## ME2, NAD-dependent malic enzyme, mitochondrial in Homo sapiens (entries 1 to 269 of 1077)

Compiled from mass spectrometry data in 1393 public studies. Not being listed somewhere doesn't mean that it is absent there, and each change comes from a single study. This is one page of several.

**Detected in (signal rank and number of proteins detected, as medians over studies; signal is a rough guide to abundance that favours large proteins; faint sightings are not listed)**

NCI-H929 cells | no. 140 of 8500 (1 study)
macrophages | no. 150 of 3600 (2 studies, 120 to 170)
granulosa cells | no. 200 of 4000 (4 studies, 150 to 730)
right atrium | no. 250 of 5200 (2 studies, 240 to 270)
prostate tumor orthograft (Homo sapiens with Mus musculus) | no. 200 of 3000 (1 study)
peripheral blood AML blasts | no. 270 of 5500 (1 study)
CHLA-266 cells | no. 200 of 2700 (1 study)
right ventricle myocardium | no. 200 of 2600 (1 study)
GP2d cells | no. 330 of 6200 (1 study)
interventricular septum | no. 330 of 5400 (1 study)
left atrium | no. 340 of 5300 (1 study)
TT cells | no. 420 of 8100 (1 study)
acute myeloid leukemia cells | no. 310 of 4300 (1 study)
CD4+ CAR-T cells | no. 340 of 5100 (1 study)
PEO1 cells | no. 400 of 6300 (1 study)
LS180 cells | no. 520 of 11000 (1 study)
differentiated neural progenitor cells | no. 400 of 5900 (1 study)
RC-K8 cells | no. 460 of 7800 (1 study)
proximal tubular epithelial cells | no. 420 of 6400 (1 study)
lymphoblastoid cells | no. 320 of 3600 (2 studies, 220 to 420)
induced hepatocytes | no. 410 of 5900 (1 study)
paraganglioma | no. 320 of 3500 (1 study)
tumor-associated macrophages | no. 370 of 4700 (2 studies, 190 to 540)
colon goblet cells | no. 450 of 6800 (1 study)
WaGa cells (Homo sapiens with Merkel cell polyomavirus) | no. 360 of 4200 (1 study)
lymphoma cell lines | no. 540 of 9100 (1 study)
UPMM2 cells | no. 310 of 3000 (1 study)
PeTa cells | no. 340 of 3700 (1 study)
iPSC-derived macrophages | no. 390 of 4500 (4 studies, 280 to 530)
occipital artery | no. 370 of 4200 (1 study)
iPSC-derived microglia | no. 470 of 6500 (3 studies, 190 to 740)
monocytes (Homo sapiens with Zika virus) | no. 310 of 2800 (1 study)
BT12 cells | no. 280 of 2400 (1 study)
OPM-2 cells | no. 530 of 8100 (1 study)
SW1463 cells | no. 550 of 8600 (1 study)
pelvis bone marrow | no. 440 of 5500 (1 study)
peripheral blood leukemia cells | no. 450 of 5600 (3 studies, 290 to 530)
OCI-Ly1 cells | no. 540 of 7900 (1 study)
NCI-H292 cells | no. 280 of 2000 (1 study)
OCI-AML3 cells | no. 400 of 4300 (3 studies, 340 to 790)
sputum | no. 320 of 2600 (1 study)
OV231 cells | no. 550 of 7200 (1 study)
blood platelets | no. 330 of 2600 (4 studies, 240 to 1100)
pelvis | no. 490 of 5400 (1 study)
cultured cancer cells | no. 600 of 8300 (1 study)
platelets | no. 370 of 3100 (7 studies, 230 to 520)
UPMM3 cells | no. 380 of 3200 (1 study)
right atrial appendage | no. 420 of 3900 (1 study)
MEG-01 cells | no. 580 of 7300 (2 studies, 550 to 600)
ileal surface epithelium | no. 220 of 1100 (1 study)
intestine | no. 350 of 2600 (1 study)
heart left ventricle | no. 380 of 3100 (5 studies, 340 to 1200)
medulloblastoma | no. 600 of 7700 (2 studies, 570 to 630)
SCaBER cells | no. 500 of 5400 (1 study)
SK-MEL-28 cells | no. 580 of 7000 (2 studies, 320 to 840)
N/TERT-1 keratinocytes | no. 580 of 6900 (1 study)
renal proximal tubular epithelial cells | no. 610 of 7500 (1 study)
AML blasts | no. 530 of 5800 (2 studies, 380 to 690)
CD8+ CAR-T cells | no. 570 of 6400 (1 study)
medulloblastoma tumor | no. 650 of 8300 (1 study)
renal proximal tubular epithelial cells (Homo sapiens with BK polyomavirus) | no. 630 of 7500 (1 study)
craniopharyngioma | no. 440 of 3600 (1 study)
blood neutrophils | no. 440 of 3500 (10 studies, middle half 380 to 530)
left ventricle myocardium | no. 390 of 2700 (2 studies, 260 to 520)
choroid plexus organoids | no. 590 of 6300 (1 study)
monocyte-derived macrophages | no. 470 of 3900 (10 studies, middle half 320 to 620)
HMy2.C1R cells | no. 660 of 7700 (1 study)
differentiated neurons | no. 430 of 3200 (1 study)
SW1710 cells | no. 380 of 2500 (1 study)
bladder cancer cell lines | no. 530 of 4900 (1 study)
OCI-AML2 cells | no. 560 of 5200 (2 studies, 360 to 750)
NCI-H660 cells | no. 750 of 9500 (1 study)
cortical organoids | no. 540 of 4900 (4 studies, 460 to 680)
intestinal epithelial cell monolayers | no. 570 of 5500 (1 study)
ileum | no. 460 of 3500 (1 study)
gastric tumor tissue | no. 300 of 1500 (1 study)
Jurkat cells | no. 590 of 5600 (19 studies, middle half 530 to 880)
vertebra | no. 600 of 5700 (1 study)
testis | no. 490 of 3900 (2 studies, 390 to 590)
sonicate fluid | no. 410 of 2700 (1 study)
myospheres | no. 390 of 2500 (1 study)
jejunal enterocytes | no. 620 of 6200 (1 study)
HL-60 cells | no. 540 of 4600 (6 studies, 180 to 980)
ME-1 cells | no. 610 of 5800 (1 study)
SaOS-2 cells | no. 680 of 7000 (1 study)
patient-derived tumoroids | no. 670 of 6600 (1 study)
U1 cells (Homo sapiens with Human immunodeficiency virus 1) | no. 660 of 6400 (1 study)
enteroids | no. 660 of 6300 (1 study)
neutrophils | no. 460 of 3100 (4 studies, 250 to 670)
LP-1 cells | no. 750 of 8100 (1 study)
pericytes | no. 670 of 6500 (1 study)
Calu-3 cells | no. 720 of 7400 (2 studies, 450 to 990)
MIA PaCa-2 cells | no. 600 of 5100 (11 studies, middle half 480 to 710)
neural stem cells | no. 780 of 8400 (2 studies, 750 to 810)
T-REx-293 cells | no. 720 of 7100 (2 studies, 690 to 740)
low-density neutrophils | no. 490 of 3200 (1 study)
microglia | no. 730 of 7200 (1 study)
monocyte-derived mature dendritic cells (Homo sapiens with Human alphaherpesvirus 1) | no. 540 of 3900 (1 study)
CD8+ T cell clones | no. 460 of 2800 (1 study)
valve interstitial cells | no. 750 of 7600 (1 study)
CD34+ hematopoietic stem/progenitor cells | no. 720 of 7000 (1 study)
left atrial appendage | no. 400 of 2200 (1 study)
LUHMES cells | no. 600 of 4700 (2 studies, 400 to 800)
MOLT-4 cells | no. 650 of 5600 (2 studies, 550 to 750)
RD cells | no. 770 of 7700 (2 studies, 710 to 820)
peripheral blood leukocytes | no. 560 of 4100 (1 study)
temporal artery | no. 570 of 4200 (1 study)
D283 Med cells | no. 860 of 9600 (1 study)
Kasumi-1 cells | no. 590 of 4500 (3 studies, 570 to 740)
Hs 578T cells | no. 670 of 5800 (1 study)
mature monocyte-derived dendritic cells | no. 540 of 3800 (1 study)
intervertebral disc (Homo sapiens with Mycobacterium tuberculosis) | no. 330 of 1400 (1 study)
AML cells | no. 680 of 5800 (4 studies, 340 to 1000)
LS174T cells | no. 610 of 4700 (2 studies, 470 to 750)
astrocytes (Homo sapiens with Human immunodeficiency virus 1 with Severe acute respiratory syndrome coronavirus 2) | no. 660 of 5600 (1 study)
monocyte-derived mature dendritic cells | no. 560 of 3900 (1 study)
Burkitt lymphoma tumor | no. 630 of 4900 (1 study)
leukemic stem/progenitor cells | no. 800 of 7800 (1 study)
VCaP cells | no. 710 of 6300 (2 studies, 710 to 720)
NALM-6 cells | no. 820 of 8100 (1 study)
SK-MEL-239 cells | no. 620 of 4700 (1 study)
pancreatic cancer cells | no. 720 of 6300 (3 studies, 200 to 980)
adrenal medulla | no. 450 of 2400 (1 study)
T-ALL cells | no. 640 of 4800 (2 studies, 500 to 780)
HEK293 Flp-In cells | no. 850 of 8400 (1 study)
MOLT-16 cells | no. 540 of 3400 (1 study)
HBLAK cells | no. 460 of 2400 (1 study)
SIG-M5 cells | no. 710 of 5800 (1 study)
B-ALL cells | no. 400 of 1800 (1 study)
jejunal mucosa | no. 760 of 6400 (1 study)
HD-MB03 cells | no. 620 of 4300 (2 studies, 600 to 640)
chronic lymphocytic leukemia cells | no. 580 of 3800 (3 studies, 470 to 790)
AMO-1 cells | no. 600 of 3900 (2 studies, 570 to 620)
RKO cells | no. 690 of 5200 (9 studies, middle half 610 to 850)
CD34+ bone marrow cells | no. 610 of 4100 (1 study)
peripheral blood mononuclear cells | no. 740 of 5900 (5 studies, 470 to 840)
SEM cells | no. 860 of 8100 (1 study)
monocyte-derived mature dendritic cells (Homo sapiens with Human alphaherpesvirus 2) | no. 600 of 3900 (1 study)
bone marrow | no. 590 of 3800 (2 studies, 480 to 710)
92-1 cells | no. 520 of 2900 (1 study)
HFFF2 cells (Homo sapiens with Human betaherpesvirus 5) | no. 790 of 6800 (1 study)
astrocytes (Homo sapiens with Severe acute respiratory syndrome coronavirus 2) | no. 720 of 5600 (1 study)
MV4-11 cells | no. 770 of 6300 (6 studies, 590 to 850)
vertebra bone marrow | no. 720 of 5400 (1 study)
mature monocyte-derived dendritic cells (Homo sapiens with human herpesvirus 1) | no. 600 of 3800 (1 study)
colon mucosa | no. 600 of 3700 (4 studies, 450 to 760)
mammary epithelial and breast cancer cell lines | no. 640 of 4300 (1 study)
OMM2.3 cells | no. 560 of 3300 (1 study)
CD4+CCR6+ T cells | no. 690 of 5000 (1 study)
H1299 cells | no. 840 of 7300 (3 studies, 810 to 1000)
intrahepatic cholangiocarcinoma cell lines | no. 510 of 2700 (1 study)
THP-1 macrophages (Homo sapiens with Vaccinia virus) | no. 840 of 7200 (1 study)
hippocampal graft (Homo sapiens with Mus musculus) | no. 860 of 7600 (1 study)
A2780 cells | no. 770 of 6100 (4 studies, 670 to 880)
monocytes | no. 530 of 2900 (4 studies, 230 to 760)
urothelial cells | no. 860 of 7500 (1 study)
COR-L24 cells | no. 910 of 8500 (1 study)
MM.1S cells | no. 740 of 5600 (8 studies, middle half 570 to 830)
MM6 cells | no. 760 of 5900 (1 study)
UPMD2 cells | no. 560 of 3200 (1 study)
urothelial cells (Homo sapiens with BK polyomavirus) | no. 860 of 7500 (1 study)
induced regulatory T cells | no. 590 of 3500 (1 study)
iPSC-derived neurons | no. 830 of 6800 (6 studies, 450 to 1900)
GSC456 glioblastoma stem cells | no. 840 of 7000 (1 study)
mature monocyte-derived dendritic cells (Homo sapiens with human herpesvirus 2) | no. 630 of 3800 (1 study)
SH-SY5Y cells | no. 860 of 7100 (15 studies, middle half 580 to 930)
osteosarcoma cells | no. 860 of 7100 (1 study)
THP-1 macrophages | no. 700 of 4800 (9 studies, middle half 600 to 860)
iPSC-derived midbrain dopaminergic neurons | no. 840 of 6800 (2 studies, 660 to 1000)
JeKo-1 cells | no. 760 of 5500 (1 study)
activated CD4+ T cells | no. 600 of 3400 (1 study)
conventional CD4+ T cells | no. 560 of 3000 (1 study)
OV81.2 cells | no. 880 of 7200 (1 study)
iPSC-derived cortical neurons | no. 770 of 5500 (2 studies, 380 to 1200)
HPB-ALL cells | no. 600 of 3200 (1 study)
A549 cells (Homo sapiens with Human adenovirus C serotype 5) | no. 780 of 5600 (1 study)
MKL-1 cells (Homo sapiens with Merkel cell polyomavirus) | no. 660 of 3900 (1 study)
BT-474 cells | no. 800 of 5800 (4 studies, 550 to 1800)
Mono-Mac-6 cells | no. 820 of 6000 (1 study)
PLB-985 cells | no. 810 of 5900 (1 study)
HUVEC-CS cells | no. 810 of 5900 (1 study)
OVCAR-3 cells | no. 980 of 8700 (2 studies, 700 to 1300)
iPSC-derived neural cells | no. 960 of 8300 (1 study)
UM-UC-3 cells | no. 680 of 4100 (2 studies, 580 to 790)
sperm | no. 620 of 3300 (8 studies, middle half 500 to 700)
LS1034 cells | no. 950 of 7900 (1 study)
mobilized peripheral blood CD34+ cells | no. 980 of 8300 (1 study)
urothelial tumor cells | no. 660 of 3700 (1 study)
epithelial cells | no. 580 of 2900 (1 study)
memory T cells | no. 810 of 5500 (1 study)
KG-1 cells | no. 840 of 6000 (1 study)
iPSC-derived astrocytes (Homo sapiens with JC polyomavirus) | no. 950 of 7600 (1 study)
myocardium | no. 580 of 2800 (1 study)
cervical squamous cell carcinoma cells | no. 870 of 6300 (1 study)
HAP1 cells | no. 920 of 7000 (12 studies, middle half 830 to 1200)
jejunal enteroids | no. 900 of 6700 (1 study)
KARPAS-45 cells | no. 640 of 3400 (1 study)
transplanted colon organoids | no. 760 of 4700 (1 study)
tumor pericytes | no. 830 of 5600 (1 study)
thrombus | no. 470 of 1800 (2 studies, 270 to 660)
glioma stem cells | no. 930 of 7000 (3 studies, 810 to 1100)
DKFZ-BT66 cells | no. 840 of 5700 (1 study)
metastatic pancreatic ductal adenocarcinoma tumor | no. 930 of 7000 (1 study)
neural progenitor cells | no. 840 of 5700 (5 studies, 94 to 1300)
LNCaP cells | no. 790 of 5000 (8 studies, middle half 640 to 900)
iPSC-derived dopaminergic neurons | no. 1000 of 8800 (1 study)
skull bone marrow | no. 740 of 4300 (1 study)
SKM-1 cells | no. 870 of 6000 (1 study)
urothelial tumoroids | no. 690 of 3800 (1 study)
left ventricle | no. 800 of 5000 (5 studies, 380 to 850)
Huh7 cells (Homo sapiens with MERS coronavirus) | no. 940 of 6900 (1 study)
iPS cells | no. 700 of 3800 (4 studies, 620 to 1200)
cultured adipocytes | no. 880 of 6000 (1 study)
CD4+ T cells | no. 810 of 5200 (4 studies, 370 to 980)
OCI-AML5 cells | no. 880 of 5900 (1 study)
MCF10A cells | no. 770 of 4500 (10 studies, middle half 660 to 1000)
H226 cells | no. 640 of 3100 (1 study)
pleura | no. 860 of 5500 (1 study)
Huh7 cells (Homo sapiens with SARS coronavirus) | no. 920 of 6500 (1 study)
THP-1 cells (Homo sapiens with Semliki Forest virus) | no. 810 of 4900 (1 study)
embryonic stem cells | no. 970 of 7100 (6 studies, 620 to 1700)
bone marrow stromal stem cells | no. 700 of 3700 (1 study)
NCI-H23 cells | no. 860 of 5400 (2 studies, 540 to 1200)
kidney tubulointerstitium | no. 960 of 6800 (1 study)
T cells | no. 710 of 3700 (7 studies, 340 to 850)
iPSC-derived astrocytes | no. 960 of 6800 (4 studies, 320 to 1300)
gastric tumor tissue immune cells | no. 470 of 1600 (1 study)
RS4;11 cells | no. 890 of 5800 (1 study)
H441 cells | no. 1000 of 7600 (3 studies, 310 to 1300)
bone marrow plasma cells | no. 830 of 4900 (2 studies, 610 to 1000)
U937 cells | no. 860 of 5400 (6 studies, 360 to 1200)
CD3+ T cells | no. 660 of 3100 (1 study)
HEL92.1.7 cells | no. 910 of 5800 (1 study)
3D bone model | no. 690 of 3300 (1 study)
liver metastasis | no. 1000 of 7000 (1 study)
internal thoracic artery endothelial cells | no. 660 of 3000 (1 study)
Ramos cells | no. 810 of 4500 (5 studies, 420 to 890)
BLM cells | no. 1100 of 7700 (1 study)
ERα-CALUX cells | no. 830 of 4700 (1 study)
low-grade serous ovarian cancer cells | no. 700 of 3400 (1 study)
ML-2 cells | no. 920 of 5800 (1 study)
SK-N-SH cells | no. 700 of 3300 (1 study)
NB1 cells | no. 1100 of 8300 (2 studies, 820 to 1400)
C1R cells | no. 580 of 2200 (1 study)
induced neurons | no. 930 of 5900 (5 studies, 550 to 1100)
DLD-1 cells | no. 750 of 3800 (9 studies, middle half 660 to 880)
hCMEC/D3 cells | no. 900 of 5500 (2 studies, 660 to 1100)
endothelial colony forming cells | no. 1100 of 8300 (1 study)
JHOC-5 cells | no. 1000 of 6900 (2 studies, 910 to 1100)
hepatic stellate cells | no. 980 of 6400 (1 study)
midbrain organoids | no. 810 of 4400 (2 studies, 730 to 890)
prostate cancer organoids | no. 1000 of 7100 (1 study)
organotypic epidermis | no. 1000 of 6700 (1 study)
WM239A cells | no. 1000 of 7200 (1 study)
A549 cells (Homo sapiens with Simian adenovirus Y25 with Severe acute respiratory syndrome coronavirus 2) | no. 980 of 6400 (1 study)
breast cell lines | no. 600 of 2300 (1 study)
LN-229 cells | no. 660 of 2900 (1 study)
ovarian tumor | no. 1100 of 7300 (3 studies, 920 to 2000)
THP-1 cells | no. 820 of 4400 (20 studies, middle half 680 to 960)
substantia nigra | no. 860 of 4800 (3 studies, 680 to 970)
neuroepithelial stem cells | no. 710 of 3200 (1 study)
PL-21 cells | no. 950 of 5700 (1 study)
SNU-C5 cells (Homo sapiens with Escherichia coli) | no. 1200 of 9100 (1 study)
SET-2 cells | no. 970 of 5900 (1 study)
451Lu cells | no. 800 of 4000 (1 study)
colon organoids | no. 930 of 5400 (2 studies, 920 to 940)
IMR-90 cells | no. 1100 of 7500 (1 study)
prostate cancer cells | no. 1100 of 7100 (3 studies, 330 to 1300)
fibroblasts (Homo sapiens with human cytomegalovirus) | no. 1000 of 6600 (1 study)